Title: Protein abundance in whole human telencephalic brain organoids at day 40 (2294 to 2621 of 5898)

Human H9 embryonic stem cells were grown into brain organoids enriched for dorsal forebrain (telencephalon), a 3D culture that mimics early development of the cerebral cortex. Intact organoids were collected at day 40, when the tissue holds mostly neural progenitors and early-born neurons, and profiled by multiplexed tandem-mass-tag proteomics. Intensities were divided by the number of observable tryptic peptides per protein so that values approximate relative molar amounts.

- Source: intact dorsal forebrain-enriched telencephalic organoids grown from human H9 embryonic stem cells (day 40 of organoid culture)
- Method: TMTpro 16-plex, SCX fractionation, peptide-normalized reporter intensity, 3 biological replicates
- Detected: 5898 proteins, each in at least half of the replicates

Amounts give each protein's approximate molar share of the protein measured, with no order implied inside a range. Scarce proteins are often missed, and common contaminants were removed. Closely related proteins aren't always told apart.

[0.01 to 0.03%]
Symbol	Name
AAAS	Aladin
AARS1	Alanine--tRNA ligase, cytoplasmic
AASS	Alpha-aminoadipic semialdehyde synthase, mitochondrial
ACBD6	Acyl-CoA-binding domain-containing protein 6
ACOT9	Acyl-coenzyme A thioesterase 9, mitochondrial
ACP2	Lysosomal acid phosphatase
ACYP2	Acylphosphatase-2
AGFG1	Arf-GAP domain and FG repeat-containing protein 1
AGK	Acylglycerol kinase, mitochondrial
AGL	Glycogen debranching enzyme
AGPAT3	1-acyl-sn-glycerol-3-phosphate acyltransferase gamma
AGPS	Alkyldihydroxyacetonephosphate synthase, peroxisomal
AKAP8	A-kinase anchor protein 8
ALDH1B1	Aldehyde dehydrogenase X, mitochondrial
AMER2	APC membrane recruitment protein 2
APIP	Methylthioribulose-1-phosphate dehydratase
APP	Amyloid-beta precursor protein
ARFGAP1	ADP-ribosylation factor GTPase-activating protein 1
ARFGAP3	ADP-ribosylation factor GTPase-activating protein 3
ARHGEF2	Rho guanine nucleotide exchange factor 2
ARMC10	Armadillo repeat-containing protein 10
ASL	Argininosuccinate lyase
ASPSCR1	Tether containing UBX domain for GLUT4
BABAM1	BRISC and BRCA1-A complex member 1
BAG5	BAG family molecular chaperone regulator 5
BCL7A	B-cell CLL/lymphoma 7 protein family member A
BCR	Breakpoint cluster region protein
CADM3	Cell adhesion molecule 3
CAPG	Macrophage-capping protein
CASK	Peripheral plasma membrane protein CASK
CBFB	Core-binding factor subunit beta
CBX2	Chromobox protein homolog 2
CD276	CD276 antigen
CHD3	Chromodomain-helicase-DNA-binding protein 3
CHMP7	Charged multivesicular body protein 7
CHRDL1	Chordin-like protein 1
CIAO2A	Cytosolic iron-sulfur assembly component 2A
CLPX	ATP-dependent clpX-like chaperone, mitochondrial
COASY	Bifunctional coenzyme A synthase
COMMD1	COMM domain-containing protein 1
COMMD7	COMM domain-containing protein 7
CORO7	Coronin-7
COX20	Cytochrome c oxidase assembly protein COX20, mitochondrial
CPE	Carboxypeptidase E
CRACD	Capping protein-inhibiting regulator of actin dynamics
CRYZL1	Quinone oxidoreductase-like protein 1
CSTF2	Cleavage stimulation factor subunit 2
CTR9	RNA polymerase-associated protein CTR9 homolog
CWC22	Pre-mRNA-splicing factor CWC22 homolog
DMAC2L	ATP synthase subunit s, mitochondrial
DMAP1	DNA methyltransferase 1-associated protein 1
DNAJB2	DnaJ homolog subfamily B member 2
DNMT1	DNA (cytosine-5)-methyltransferase 1
DPP7	Dipeptidyl peptidase 2
DTNBP1	Dysbindin
EAPP	E2F-associated phosphoprotein
EDC3	Enhancer of mRNA-decapping protein 3
EDC4	Enhancer of mRNA-decapping protein 4
EMX2	Homeobox protein EMX2
ENOPH1	Enolase-phosphatase E1
EPHX2	Bifunctional epoxide hydrolase 2
EPRS1	Bifunctional glutamate/proline--tRNA ligase
ERLEC1	Endoplasmic reticulum lectin 1
ETFRF1	Electron transfer flavoprotein regulatory factor 1
EXOC1	Exocyst complex component 1
EXOC3	Exocyst complex component 3
FAM177A1	Protein FAM177A1
FLII	Protein flightless-1 homolog
FOXG1	Forkhead box protein G1
GAA	Lysosomal alpha-glucosidase
GCLM	Glutamate--cysteine ligase regulatory subunit
GINS4	DNA replication complex GINS protein SLD5
GNB4	Guanine nucleotide-binding protein subunit beta-4
GOPC	Golgi-associated PDZ and coiled-coil motif-containing protein
GOSR2	Golgi SNAP receptor complex member 2
GTF2A2	Transcription initiation factor IIA subunit 2
HLA-A	HLA class I histocompatibility antigen, A alpha chain
HNRNPD	Heterogeneous nuclear ribonucleoprotein D0
HOPX	Homeodomain-only protein
HSD17B2	17-beta-hydroxysteroid dehydrogenase type 2
IFIT5	Interferon-induced protein with tetratricopeptide repeats 5
INPP4A	Inositol polyphosphate-4-phosphatase type I A
INPP5A	Inositol polyphosphate-5-phosphatase A
INTS12	Integrator complex subunit 12
IRF2BP1	Interferon regulatory factor 2-binding protein 1
ISOC1	Isochorismatase domain-containing protein 1
ITGA2	Integrin alpha-2
KIN	DNA/RNA-binding protein KIN17
KPNA4	Importin subunit alpha-3
KRT18	Keratin, type I cytoskeletal 18
LAMTOR3	Ragulator complex protein LAMTOR3
LDB1	LIM domain-binding protein 1
LGALSL	Galectin-related protein
LRRC4B	Leucine-rich repeat-containing protein 4B
MACROD1	ADP-ribose glycohydrolase MACROD1
MAF1	Repressor of RNA polymerase III transcription MAF1 homolog
MOGS	Mannosyl-oligosaccharide glucosidase
MORC2	ATPase MORC2
MRPL28	Large ribosomal subunit protein bL28m
MRPL3	Large ribosomal subunit protein uL3m
MRPL38	Large ribosomal subunit protein mL38
MRPS22	Small ribosomal subunit protein mS22
MRPS28	Small ribosomal subunit protein bS1m
MRPS31	Small ribosomal subunit protein mS31
MRPS9	Small ribosomal subunit protein uS9m
MTMR1	Phosphatidylinositol-3-phosphate phosphatase MTMR1
MYO18A	Unconventional myosin-XVIIIa
NADK2	NAD kinase 2, mitochondrial
NARS2	Asparaginyl-tRNA synthetase
NCAPG	Condensin complex subunit 3
NCK2	Cytoplasmic protein NCK2
NCLN	BOS complex subunit NCLN
NCS1	Neuronal calcium sensor 1
NDUFAF3	NADH dehydrogenase [ubiquinone] 1 alpha subcomplex assembly factor 3
NDUFV2	NADH dehydrogenase [ubiquinone] flavoprotein 2, mitochondrial
NECAP1	Adaptin ear-binding coat-associated protein 1
NEDD4L	E3 ubiquitin-protein ligase NEDD4-like
NIFK	MKI67 FHA domain-interacting nucleolar phosphoprotein
NRM	Nurim
NT5C2	Cytosolic purine 5'-nucleotidase
NUDCD3	NudC domain-containing protein 3
NUP153	Nuclear pore complex protein Nup153
OGDH	2-oxoglutarate dehydrogenase complex component E1
ORC5	Origin recognition complex subunit 5
PALLD	Palladin
PALS2	Protein PALS2
PAPOLA	Poly(A) polymerase alpha
PAX6	Paired box protein Pax-6
PCP4	Calmodulin regulator protein PCP4
PDLIM3	PDZ and LIM domain protein 3
PFKP	ATP-dependent 6-phosphofructokinase, platelet type
PHF14	PHD finger protein 14
PHF24	PHD finger protein 24
PHIP	PH-interacting protein
PIH1D1	PIH1 domain-containing protein 1
PIP4K2A	Phosphatidylinositol 5-phosphate 4-kinase type-2 alpha
PKIG	cAMP-dependent protein kinase inhibitor gamma
PKN1	Serine/threonine-protein kinase N1
PLXNB2	Plexin-B2
PODXL	Podocalyxin
POLDIP3	Polymerase delta-interacting protein 3
POLR1C	DNA-directed RNA polymerases I and III subunit RPAC1
POP4	Ribonuclease P protein subunit p29
PPP1R10	Serine/threonine-protein phosphatase 1 regulatory subunit 10
PPP1R18	Phostensin
PPP1R9B	Neurabin-2
PPP4R3A	Serine/threonine-protein phosphatase 4 regulatory subunit 3A
PPWD1	Peptidylprolyl isomerase domain and WD repeat-containing protein 1
PREPL	Prolyl endopeptidase-like
PSPH	Phosphoserine phosphatase
PTK7	Inactive tyrosine-protein kinase 7
PTRHD1	Putative peptidyl-tRNA hydrolase PTRHD1
PYCR1	Pyrroline-5-carboxylate reductase 1, mitochondrial
QRICH1	Transcriptional regulator QRICH1
RAB3GAP2	Rab3 GTPase-activating protein non-catalytic subunit
RAB4A	Ras-related protein Rab-4A
RABGEF1	Rab5 GDP/GTP exchange factor
RACGAP1	Rac GTPase-activating protein 1
RMDN1	Regulator of microtubule dynamics protein 1
RMDN3	Regulator of microtubule dynamics protein 3
RNASEH2B	Ribonuclease H2 subunit B
RNF40	E3 ubiquitin-protein ligase BRE1B
RUSF1	RUS family member 1
SAMHD1	Deoxynucleoside triphosphate triphosphohydrolase SAMHD1
SAR1B	Small COPII coat GTPase SAR1B
SDF2	Stromal cell-derived factor 2
SEC63	Translocation protein SEC63 homolog
SFXN3	Sideroflexin-3
SIRT2	NAD-dependent protein deacetylase sirtuin-2
SLC39A10	Zinc transporter ZIP10
SNAPIN	SNARE-associated protein Snapin
SNX4	Sorting nexin-4
SNX9	Sorting nexin-9
SPART	Spartin
SRGAP2	SLIT-ROBO Rho GTPase-activating protein 2
SSU72	RNA polymerase II subunit A C-terminal domain phosphatase SSU72
STAM	Signal transducing adapter molecule 1
STK39	STE20/SPS1-related proline-alanine-rich protein kinase
STT3B	Dolichyl-diphosphooligosaccharide--protein glycosyltransferase subunit STT3B
STX8	Syntaxin-8
SUDS3	Sin3 histone deacetylase corepressor complex component SDS3
SUGP1	SURP and G-patch domain-containing protein 1
SUGT1	Protein SGT1 homolog
SUN2	SUN domain-containing protein 2
SURF6	Surfeit locus protein 6
SV2A	Synaptic vesicle glycoprotein 2A
SYF2	Pre-mRNA-splicing factor SYF2
SYNGR1	Synaptogyrin-1
TBCC	Tubulin-specific chaperone C
TBCE	Tubulin-specific chaperone E
TCEAL3	Transcription elongation factor A protein-like 3
TCEAL5	Transcription elongation factor A protein-like 5
TMED1	Transmembrane emp24 domain-containing protein 1
TMEM230	Transmembrane protein 230
TMEM30A	Cell cycle control protein 50A
TMX3	Protein disulfide-isomerase TMX3
TPRKB	EKC/KEOPS complex subunit TPRKB
TRAF6	TNF receptor-associated factor 6
TRAPPC1	Trafficking protein particle complex subunit 1
TRIM24	Transcription intermediary factor 1-alpha
TRIM25	E3 ubiquitin/ISG15 ligase TRIM25
TRIM33	E3 ubiquitin-protein ligase TRIM33
TTL	Tubulin--tyrosine ligase
TTYH3	Protein tweety homolog 3
TXN2	Thioredoxin, mitochondrial
UBE4A	Ubiquitin conjugation factor E4 A
UBR4	E3 ubiquitin-protein ligase UBR4
VPS26C	Vacuolar protein sorting-associated protein 26C
VPS4A	Vacuolar protein sorting-associated protein 4A
YTHDF1	YTH domain-containing family protein 1
YWHAH	14-3-3 protein eta
ZCCHC3	Zinc finger CCHC domain-containing protein 3
ZDHHC6	Palmitoyltransferase ZDHHC6
ZFAND6	AN1-type zinc finger protein 6
ZMPSTE24	CAAX prenyl protease 1 homolog
ZMYM3	Zinc finger MYM-type protein 3
ZNF22	Zinc finger protein 22
ZNF462	Zinc finger protein 462

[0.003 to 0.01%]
Gene	Protein
ABR	Active breakpoint cluster region-related protein
ALKBH4	Alpha-ketoglutarate-dependent dioxygenase alkB homolog 4
AMPH	Amphiphysin
BCL2L13	Bcl-2-like protein 13
BLOC1S4	Biogenesis of lysosome-related organelles complex 1 subunit 4
C1orf52	UPF0690 protein C1orf52
C3orf38	Uncharacterized protein C3orf38
CARS2	Probable cysteine--tRNA ligase, mitochondrial
CD99L2	CD99 antigen-like protein 2
CERS1	Ceramide synthase 1
CHID1	Chitinase domain-containing protein 1
COIL	Coilin
COMMD8	COMM domain-containing protein 8
CTNNA2	Catenin alpha-2
CYP51A1	Lanosterol 14-alpha demethylase
DAAM1	Disheveled-associated activator of morphogenesis 1
DIAPH1	Protein diaphanous homolog 1
DIS3L2	DIS3-like exonuclease 2
DNMT3A	DNA (cytosine-5)-methyltransferase 3A
ECI2	Enoyl-CoA delta isomerase 2
EIF4E3	Eukaryotic translation initiation factor 4E type 3
ELAVL2	ELAV-like protein 2
ELAVL4	ELAV-like protein 4
ELP1	Elongator complex protein 1
EXOC6B	Exocyst complex component 6B
FAF1	FAS-associated factor 1
FAM3C	Protein FAM3C
FDXR	NADPH:adrenodoxin oxidoreductase, mitochondrial
FMNL2	Formin-like protein 2
FXR2	RNA-binding protein FXR2
GAPVD1	GTPase-activating protein and VPS9 domain-containing protein 1
GIGYF2	GRB10-interacting GYF protein 2
GNAI3	Guanine nucleotide-binding protein G(i) subunit alpha-3
GOLGA7	Golgin subfamily A member 7
GPKOW	G-patch domain and KOW motifs-containing protein
GTF2E2	Transcription initiation factor IIE subunit beta
HDAC6	Protein deacetylase HDAC6
HGH1	Protein HGH1 homolog
HIP1	Huntingtin-interacting protein 1
IKBIP	Inhibitor of nuclear factor kappa-B kinase-interacting protein
IMP4	U3 small nucleolar ribonucleoprotein protein IMP4
IP6K1	Inositol hexakisphosphate kinase 1
ISLR2	Immunoglobulin superfamily containing leucine-rich repeat protein 2
JAM3	Junctional adhesion molecule C
KPNA6	Importin subunit alpha-7
LAMP2	Lysosome-associated membrane glycoprotein 2
LAMTOR1	Ragulator complex protein LAMTOR1
LAMTOR5	Ragulator complex protein LAMTOR5
LIMS1	LIM and senescent cell antigen-like-containing domain protein 1
MACF1	Microtubule-actin cross-linking factor 1, isoforms 1/2/3/4/5
MACROD2	ADP-ribose glycohydrolase MACROD2
MAP2K2	Dual specificity mitogen-activated protein kinase kinase 2
MAP2K6	Dual specificity mitogen-activated protein kinase kinase 6
MAPK8IP3	C-Jun-amino-terminal kinase-interacting protein 3
MED30	Mediator of RNA polymerase II transcription subunit 30
METAP2	Methionine aminopeptidase 2
METRN	Meteorin
MRPL50	Large ribosomal subunit protein mL50
MYBBP1A	Myb-binding protein 1A
NCAPD2	Condensin complex subunit 1
NCAPH	Condensin complex subunit 2
NDUFA13	NADH dehydrogenase [ubiquinone] 1 alpha subcomplex subunit 13
NDUFB7	NADH dehydrogenase [ubiquinone] 1 beta subcomplex subunit 7
NEFL	Neurofilament light polypeptide
NEK9	Serine/threonine-protein kinase Nek9
NELFCD	Negative elongation factor C/D
NOC2L	Nucleolar complex protein 2 homolog
NOL7	U3 small nucleolar RNA-associated protein NOL7
NUDT15	Nucleotide triphosphate diphosphatase NUDT15
OTULIN	Ubiquitin thioesterase otulin
PACS1	Phosphofurin acidic cluster sorting protein 1
PCCA	Propionyl-CoA carboxylase alpha chain, mitochondrial
PCSK1N	ProSAAS
PDK3	[Pyruvate dehydrogenase (acetyl-transferring)] kinase isozyme 3, mitochondrial
PDLIM4	PDZ and LIM domain protein 4
PIGS	GPI-anchor transamidase component PIGS
PLBD2	Putative phospholipase B-like 2
PNISR	Arginine/serine-rich protein PNISR
PPIE	Peptidyl-prolyl cis-trans isomerase E
PPM1L	Protein phosphatase 1L
PPP1R21	Protein phosphatase 1 regulatory subunit 21
PRKRIP1	PRKR-interacting protein 1
PRP4K	Serine/threonine-protein kinase PRP4 homolog
PRPS2	Ribose-phosphate pyrophosphokinase 2
PTP4A2	Protein tyrosine phosphatase type IVA 2
RAVER1	Ribonucleoprotein PTB-binding 1
RBM28	RNA-binding protein 28
RCOR2	REST corepressor 2
REEP1	Receptor expression-enhancing protein 1
RNF170	E3 ubiquitin-protein ligase RNF170
SAAL1	Protein SAAL1
SCGN	Secretagogin
SEC61A1	Protein transport protein Sec61 subunit alpha isoform 1
SH3GLB1	Endophilin-B1
SIRT5	NAD-dependent protein deacylase sirtuin-5, mitochondrial
SLC25A5	ADP/ATP translocase 2
SMARCAD1	SWI/SNF-related matrix-associated actin-dependent regulator of chromatin subfamily A containing DEAD/H box 1
SMARCD3	SWI/SNF-related matrix-associated actin-dependent regulator of chromatin subfamily D member 3
SSR4	Translocon-associated protein subunit delta
SUCLA2	Succinate--CoA ligase [ADP-forming] subunit beta, mitochondrial
SUCLG2	Succinate--CoA ligase [GDP-forming] subunit beta, mitochondrial
TEX264	Testis-expressed protein 264
TIMM10B	Mitochondrial import inner membrane translocase subunit Tim10 B
TLE5	TLE family member 5
TMED7	Transmembrane emp24 domain-containing protein 7
TMEM109	Voltage-gated monoatomic cation channel TMEM109
TWF1	Twinfilin-1
WDR26	WD repeat-containing protein 26
WDR44	WD repeat-containing protein 44
ZC3HC1	Zinc finger C3HC-type protein 1